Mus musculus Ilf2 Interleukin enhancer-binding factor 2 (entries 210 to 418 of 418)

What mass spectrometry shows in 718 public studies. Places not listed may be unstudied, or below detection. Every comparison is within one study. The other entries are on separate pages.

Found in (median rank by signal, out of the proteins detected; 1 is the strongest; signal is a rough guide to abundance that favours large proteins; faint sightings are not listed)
* thalamus: #1500 of 5200 (2 studies, 1000 to 2000)
* cortex: #1400 of 4200 (3 studies, 1200 to 2200)
* glomerulus: #1400 of 4200 (5 studies, 860 to 2200)
* γδT17 cells: #1700 of 6100 (1 study)
* colon crypt stem cells: #850 of 1600 (1 study)
* prostate: #1200 of 3100 (2 studies)
* kidney: #1600 of 5500 (22 studies, middle half 1400 to 1800)
* LSK hematopoietic stem and progenitor cells: #840 of 1500 (1 study)
* paw skin: #1800 of 6900 (2 studies, 1500 to 2100)
* GT1-7 cells: #1300 of 3700 (1 study)
* frontal cortex: #1600 of 5400 (2 studies, 1100 to 2100)
* adipose tissue: #1800 of 6500 (1 study)
* gastric epithelial cells: #1500 of 4400 (1 study)
* cardiomyocytes: #1400 of 3900 (2 studies, 730 to 2100)
* cochlea: #800 of 1300 (1 study)
* bone marrow neutrophils: #1400 of 3700 (4 studies, 230 to 2100)
* small intestine epithelium: #1500 of 4200 (2 studies, 1100 to 1800)
* tendon: #1400 of 3600 (1 study)
* colon: #1400 of 3700 (10 studies, middle half 1300 to 1400)
* osteoclasts: #1300 of 3400 (1 study)
* KPK cells: #1400 of 3700 (1 study)
* heart left ventricle: #1600 of 5000 (3 studies, 800 to 3000)
* activated splenocytes: #1600 of 5000 (1 study)
* sublingual gland: #1400 of 3900 (1 study)
* lung neutrophils: #1500 of 4000 (2 studies, 1200 to 1700)
* N9 microglia: #1800 of 6300 (1 study)
* J774A.1 cells: #1800 of 5900 (1 study)
* bone marrow-derived dendritic cells: #1300 of 3200 (1 study)
* colon absorptive progenitor cells: #940 of 1600 (1 study)
* Hoxb8-derived neutrophils: #1500 of 3900 (1 study)
* sciatic nerve: #1900 of 6400 (5 studies, 700 to 2700)
* hepatocytes: #1900 of 6600 (3 studies, 1900 to 2500)
* E0771 cells: #1800 of 6000 (1 study)
* jejunum: #1800 of 5400 (3 studies, 1300 to 2000)
* peritoneal mast cells: #1600 of 4700 (1 study)
* right atrium: #1800 of 5500 (2 studies, 1200 to 2400)
* BMA3.1A7 cells: #1800 of 5500 (1 study)
* small intestine: #1900 of 6000 (2 studies, 1800 to 2000)
* oocytes and preimplantation embryos: #1300 of 2600 (1 study)
* kidney (Mus musculus with Mouse kidney parvovirus): #1100 of 2100 (1 study)
* colon enterocytes: #960 of 1500 (1 study)
* cortico-hippocampal neurons: #1500 of 3800 (1 study)
* abscess interface (Mus musculus with Staphylococcus aureus): #1200 of 2200 (1 study)
* RIL-175 cells: #1100 of 1900 (1 study)
* peritoneal exudate cells: #1700 of 4700 (1 study)
* cecum: #1600 of 4200 (1 study)
* left atrium: #1800 of 5300 (2 studies, 1300 to 2400)
* kidney abscess (Mus musculus with Staphylococcus aureus): #1200 of 2100 (1 study)
* colon (Mus musculus with Citrobacter rodentium): #1800 of 4700 (1 study)
* medial forebrain bundle: #1000 of 1500 (1 study)
* nucleus accumbens: #1000 of 1500 (3 studies, 990 to 2000)
* Hoxb8-derived macrophages: #1900 of 5100 (2 studies, 1800 to 1900)
* muscle: #1600 of 3500 (2 studies, 960 to 2200)
* forearm bone: #2100 of 6400 (1 study)
* superior mesenteric artery: #1300 of 2400 (1 study)
* epididymal white adipose tissue: #2100 of 6200 (3 studies, 1700 to 2300)
* calvaria: #1800 of 4600 (1 study)
* immortalized bone marrow-derived macrophages: #1800 of 4400 (5 studies, 1100 to 2300)
* liver: #2000 of 5200 (68 studies, middle half 1700 to 2500)
* motor cortex: #1300 of 2100 (1 study)
* RAW264.7 cells (Mus musculus with Streptococcus suis): #1500 of 2800 (1 study)
* pulmonary artery smooth muscle cells: #1300 of 2200 (1 study)
* medial prefrontal cortex: #1400 of 2400 (1 study)
* Paneth cells (Mus musculus with Salmonella enterica): #1900 of 4600 (1 study)
* visceral adipose tissue: #2300 of 6400 (2 studies, 2000 to 2600)
* intestine: #2200 of 6000 (4 studies, 860 to 2600)
* Paneth cells: #2000 of 4600 (1 study)
* subcutaneous adipose tissue: #2300 of 6200 (2 studies, 2100 to 2500)
* brown adipose tissue: #2000 of 4700 (8 studies, middle half 1800 to 2200)
* right ventricle: #2100 of 4900 (3 studies, 1400 to 2700)
* diaphragm: #2300 of 6100 (1 study)
* femur: #2300 of 6200 (1 study)
* saliva: #1600 of 2700 (1 study)
* reticulocytes: #1500 of 2500 (1 study)
* pelvis: #2400 of 6100 (1 study)
* gonadal white adipocytes: #2700 of 7600 (1 study)
* tenocytes: #2400 of 6200 (1 study)
* kidney tubules: #2400 of 6100 (2 studies, 2300 to 2500)
* heart: #2100 of 4700 (20 studies, middle half 1400 to 2500)
* gastrocnemius muscle: #2100 of 4100 (3 studies, 1900 to 2700)
* mast cells: #2600 of 6600 (1 study)
* skeletal muscle: #2000 of 3800 (9 studies, middle half 1800 to 2300)
* full-grown oocytes: #2000 of 3800 (2 studies, 1300 to 2800)
* aorta: #2200 of 4400 (3 studies, 1100 to 2900)
* soleus muscle: #2400 of 4900 (4 studies, 2000 to 2700)
* left ventricle: #2400 of 4900 (4 studies, 1600 to 2900)
* late 1-cell embryo: #2500 of 5200 (2 studies, 2000 to 3000)
* liver-recruited macrophages: #2300 of 4600 (1 study)
* MII oocytes: #2500 of 5200 (2 studies, 2200 to 2800)
* heart infarct border zone: #1900 of 2900 (1 study)
* activated CD4+ T cells: #2400 of 4600 (2 studies, 2100 to 2700)
* ventral tegmental area: #2200 of 3200 (1 study)
* MH22a cells: #3000 of 6300 (1 study)
* late 2-cell embryo: #2800 of 5200 (2 studies, 2300 to 3300)
* quadriceps muscle: #2600 of 4700 (2 studies, 2500 to 2800)

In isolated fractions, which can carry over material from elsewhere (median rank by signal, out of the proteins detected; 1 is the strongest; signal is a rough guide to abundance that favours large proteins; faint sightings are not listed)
* brain, nucleus: #44 of 3100 (1 study)
* brain, pericentric heterochromatin: #48 of 2800 (1 study)
* pachytene/diplotene/diakinesis spermatocytes, chromatin: #66 of 2000 (1 study)
* pluripotent stem cells, chromatin: #140 of 5600 (1 study)
* liver, nucleus: #100 of 2800 (1 study)
* embryonic stem cells, acid-extracted histones: #69 of 1200 (1 study)
* leptotene/zygotene spermatocytes, chromatin: #88 of 1700 (1 study)
* embryonic stem cells, nuclear extract: #150 of 3200 (2 studies, 140 to 160)
* forebrain excitatory neurons, nucleus: #140 of 2100 (1 study)
* primary neurons, culture medium: #72 of 470 (1 study)
* cortical cultures, culture medium (Mus musculus with Human alphaherpesvirus 1): #170 of 2600 (1 study)
* liver, pericentric heterochromatin: #160 of 2100 (1 study)
* Neuro-2a cells, insoluble fraction: #100 of 800 (1 study)
* cortical cultures, culture medium: #180 of 2500 (1 study)
* embryonic stem cells, nucleus: #250 of 4200 (3 studies, 170 to 490)
* brain, ribosomes: #74 of 340 (1 study)
* retina outer nuclear layer, outer nuclear layer: #230 of 3200 (1 study)
* pancreas, soluble fraction: #270 of 4000 (1 study)
* neocortex, 80S ribosomes: #200 of 2200 (1 study)
* embryonic stem cells, chromatin: #260 of 3500 (5 studies, 84 to 300)
* retina, membranes: #230 of 2600 (2 studies, 200 to 260)
* early differentiated embryonic stem cells, chromatin: #290 of 4200 (1 study)
* embryonic fibroblasts, chromatin gradient fraction 4: #220 of 1900 (1 study)
* testis, 80S ribosomes: #190 of 1400 (1 study)
* embryonic fibroblasts, chromatin gradient fraction 5: #130 of 570 (1 study)
* epiblast stem cells, chromatin: #360 of 4000 (1 study)
* neocortex, polysomes: #250 of 2000 (1 study)
* cortical neuron soma, soma: #470 of 5800 (1 study)
* embryonic fibroblasts, chromatin gradient fraction 2: #270 of 1900 (1 study)
* embryonic fibroblasts, chromatin gradient fraction 3: #210 of 990 (1 study)
* hepatic stellate cells, membranes: #430 of 3900 (1 study)
* mesothelial cells, membranes: #540 of 6000 (1 study)
* cortical neurons, membranes: #340 of 1900 (1 study)
* embryonic stem cells, cytosol: #470 of 3300 (1 study)
* bone marrow neutrophils, neutrophil extracellular traps (Mus musculus with SFTS virus): #540 of 4200 (1 study)
* iKras PDAC cells, RNA-bound proteins (OOPS interface): #420 of 2200 (1 study)
* stem cells, chromatin: #630 of 4300 (1 study)
* C2C12 cells, nucleus: #800 of 5800 (1 study)
* heart, membranes: #550 of 2700 (1 study)
* brain microvessels, microvascular fragments: #1100 of 9100 (1 study)
* liver, nuclear extract: #930 of 6500 (1 study)
* lung, nuclear extract: #1000 of 7400 (1 study)
* brain, extracellular vesicles: #580 of 2300 (2 studies, 220 to 940)
* kidney, nuclear extract: #1100 of 7200 (1 study)
* small intestinal epithelial cells, membranes: #1100 of 6400 (1 study)
* iKras PDAC cells, OOPS organic phase: #720 of 2800 (1 study)
* bone marrow, membranes: #1300 of 8500 (1 study)
* frontal cortex, synaptosomes: #760 of 3000 (1 study)
* GT1-7 cells, mitochondria: #830 of 3400 (1 study)
* embryonic stem cells, mitotic chromosomes: #820 of 3100 (1 study)
* pancreatic cancer cells, culture medium: #810 of 2800 (1 study)
* J774 macrophages, light membranes: #910 of 3100 (1 study)
* cerebral cortex, cytosol: #1500 of 8200 (1 study)
* cerebral cortex, synaptoneurosomes: #1700 of 8600 (1 study)
* MH-S cells, extracellular vesicles: #1200 of 4300 (1 study)
* bone marrow neutrophils, neutrophil extracellular traps: #1300 of 4600 (1 study)
* inferior colliculus, synaptosome-enriched P2 fraction: #1300 of 4700 (1 study)
* hippocampus, cytosol: #1700 of 7800 (1 study)
* heart left ventricle, soluble fraction: #1600 of 5500 (1 study)
* gonadal white adipocytes, culture medium: #2000 of 6900 (1 study)
* bone marrow, cytoplasm: #2300 of 8000 (1 study)

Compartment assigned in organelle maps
* nucleus: liver, RAW264.7 cells
* nucleus, non-chromatin: E14TG2a cells

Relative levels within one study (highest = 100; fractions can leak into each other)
* left atrium 100, right atrium 88, right ventricle 66, left ventricle 46
* thymus 100, spleen 91, kidney 9, lung 9
* blastocyst 100, morula 43, 8-cell embryo 33, MII oocytes 25, down to late 2-cell embryo 18
* brain nucleus 100, brain pericentric heterochromatin 91, liver nucleus 35, liver pericentric heterochromatin 31
* microglia 100, cultured microglia 39, BV-2 cells 30
* brain 100, kidney 54, liver 46
* cortical neurons nucleus 100, cortical oligodendrocytes nucleus 29, cortical microglia nucleus 12
* bone marrow 100, brain 98, spleen 87, large intestine 65, down to skeletal muscle 22
* dorsal root ganglion 100, dorsal spinal cord 83, paw skin 55, sciatic nerve 42
* fractions of neural stem cells: nucleus 100, cytosol 26, whole 22
* fractions of 4T1 cells: large extracellular vesicles 100, 2800 g pellet 91, small extracellular vesicles 71, blebbisomes 40, down to motile vesicles 11

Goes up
* 8-cell embryo vs 4-cell embryo, in mouse oocytes and preimplantation embryos: 1.5-fold (n=3)
* trametinib plus nintedanib (3 days) vs untreated, in secreted proteins in concentrated culture supernatant of mouse 9091 pancreatic cancer cells: 1.8-fold (n=3)
* trametinib plus nintedanib (7 days) vs untreated, in secreted proteins in concentrated culture supernatant of mouse 9091 pancreatic cancer cells: 1.5-fold (n=3)
* blastocyst vs full-grown oocyte, in blastocysts from C57BL/6J female x PWK/PhJ male mice, cultured in vitro from 8-cell embryos vs full-grown oocytes of C57BL/6J female mice: 2.7-fold (n=2)
* interferon gamma vs untreated, in cultured Kras-driven mouse cancer cells (PMXS vector control line): 1.3-fold (n=3)
* 4 weeks high-fat diet then 4 weeks chow vs 8 weeks regular chow, in epididymal visceral white adipose tissue of mice: 1.9-fold (n=5)
* heterozygous Chchd10 mutant knock-in vs wild type, in heart tissue of mice: 1.4-fold (n=4)
* unilateral ureteral obstruction vs sham operation, in kidney of adult mice: 2.6-fold (n=5)
* osmotic stress (sucrose 450 mosm/L, 24 h) vs control medium, both mock transfected, in mouse embryonic fibroblast (MEF) cells: 1.5-fold (n=5)
* 4F mini-oocytes (day 21) vs in vivo fully grown oocytes, in oocyte-like cells (mini-oocytes) induced in culture from mouse embryonic stem cells vs fully grown oocytes collected from ovaries of mice: 11-fold (n=3)
* 8F mini-oocytes (day 21) vs in vivo fully grown oocytes, in oocyte-like cells (mini-oocytes) induced in culture from mouse embryonic stem cells vs fully grown oocytes collected from ovaries of mice: 7.3-fold (n=3)
* Pkp2 conditional knockout vs control, in right ventricle of mice: 1.5-fold (n=5)
* R6/2 vs non-carrier, both with astrocyte-targeted ZFP, in striatum of mice: 1.9-fold (n=3)

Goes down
* anti-CD40 + IL-4 (40 h) vs naive, in B cells purified from lymph nodes of adult C57BL/6 mice: 1.5-fold (n=3)
* amyloid plaques of APPPS1-21 mice vs regions of non-transgenic littermates, in laser-microdissected brain tissue regions of mice: 2.5-fold (n=6)
* 4 weeks vs 1 week of age, in brain of C57BL/6J mice: 1.7-fold (n=9)
* day 4 neutrophils vs day 0 progenitors, control cells, in neutrophils differentiated from mouse Hoxb8 cells for 4 days vs mouse Hoxb8 cell-derived progenitors, before differentiation: 1.8-fold (n=3)
* 4 weeks vs 1 week of age, in kidney of C57BL/6J mice: 2.1-fold (n=10)
* postnatal day 5 vs day 2, in oocytes isolated from mouse ovaries: 1.7-fold (n=6)
* postnatal day 15 vs day 10, in oocytes isolated from mouse ovaries: 2.2-fold (n=6)
* postnatal day 21 vs day 15, in oocytes isolated from mouse ovaries: 2-fold (n=6)
* beta-cell Vps41 knockout vs floxed control, in pancreatic islets of female mice: 1.6-fold (n=3)
* beta-cell Atg7 knockout vs littermate control, in islets of Langerhans from young adult mice: 1.3-fold (n=3)

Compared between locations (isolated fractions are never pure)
* MoVes vs small EVs, in extracellular vesicles from mouse 4T1 breast cancer cells: 5-fold lower (n=3)
* MoVes vs large EVs, in extracellular vesicles from mouse 4T1 breast cancer cells: 9.3-fold lower (n=3)
* brain capillary fraction vs whole brain lysate, in Mus musculus: 1.8-fold lower (n=4)
* isolated brain endothelial cells vs full brain tissue, in Mus musculus: 1.9-fold higher (n=4)
* cerebellum vs hippocampus, males, in Mus musculus synaptic membranes: 1.9-fold higher (n=4)
* dentate gyrus granule cells vs CA pyramidal cells, in Mus musculus: 1.7-fold higher (n=2)
* kidney vs brain, in Mus musculus: 1.4-fold lower (n=2)
* kidney vs brain, in Mus musculus: 1.9-fold lower (n=2)
* left atrium vs left ventricle, in heart tissue of mice: 2.1-fold higher (n=3)
* Lgr5-high cells vs Lgr5-low cells, in Mus musculus: 1.7-fold higher (n=12)
* liver vs brain, in Mus musculus: 1.7-fold lower (n=2)
* liver vs brain, in Mus musculus: 2.2-fold lower (n=2)
* nucleus vs whole cell input, in mouse neural stem cells: 4.6-fold higher (n=4)
* nucleus vs cytosol, in mouse neural stem cells: 3.9-fold higher (n=4)
* outer nuclear layer vs photoreceptor segments, in control mice, in Mus musculus: 5.6-fold higher (n=6)
* TIS vs parental cell lysate, in Mus musculus T-cell blasts: 9.7-fold lower (n=3)
* exosomes vs parental cell lysate, in Mus musculus T-cell blasts: 1.8-fold lower (n=3)